atp16 ATP synthase subunit delta, mitochondrial, Schizosaccharomyces pombe

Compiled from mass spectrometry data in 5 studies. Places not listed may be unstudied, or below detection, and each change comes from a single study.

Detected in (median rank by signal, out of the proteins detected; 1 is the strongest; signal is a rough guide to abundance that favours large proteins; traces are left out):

  cultured cells; no. 570 of 1800 (4 studies, 500 to 1000)

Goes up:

  phosphate-free medium for 8 h vs before starvation, in Schizosaccharomyces pombe whole-cell lysates: 1.8×
  phosphate-free medium for 12 h vs before starvation, in Schizosaccharomyces pombe whole-cell lysates: 2.2×
  phosphate-free medium for 24 h vs before starvation, in Schizosaccharomyces pombe whole-cell lysates: 2.8×